Title: CHLRE_08g363874v5 (Alpha-glucan water dikinase phosphohistidine-like domain-containing protein) in Chlamydomonas reinhardtii

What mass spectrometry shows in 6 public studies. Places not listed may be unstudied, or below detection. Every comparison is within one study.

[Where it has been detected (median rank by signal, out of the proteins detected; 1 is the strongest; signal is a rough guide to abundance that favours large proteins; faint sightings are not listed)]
cultured cells — #3200 of 7100 (3 studies, 2800 to 5000)

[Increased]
very low CO2 (24 h) vs high CO2, in wild type [Chlamydomonas reinhardtii CC-4349 cells grown photoautotrophically]: 1.9-fold (n=6)

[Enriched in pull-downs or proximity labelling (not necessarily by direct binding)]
HA-tagged uL5 pull-down (chloramphenicol) vs untagged control pull-down [anti-HA pull-downs from Chlamydomonas reinhardtii cells]: quantified only in uL5 chloramphenicol (n=3)
uL5c-HA pull-down vs untagged control, both at 25 °C [anti-HA pull-downs of plastid ribosomes (uL5c-HA) from Chlamydomonas reinhardtii CC-1690 cells vs anti-HA pull-downs from Chlamydomonas reinhardtii CC-1690 cells without HA-tagged protein]: quantified only in L5-HA 25C (n=3)
uL5c-HA pull-down vs untagged control, both after 180 min at 40 °C [anti-HA pull-downs of plastid ribosomes (uL5c-HA) from Chlamydomonas reinhardtii CC-1690 cells vs anti-HA pull-downs from Chlamydomonas reinhardtii CC-1690 cells without HA-tagged protein]: quantified only in L5-HA 180 min heat (n=3)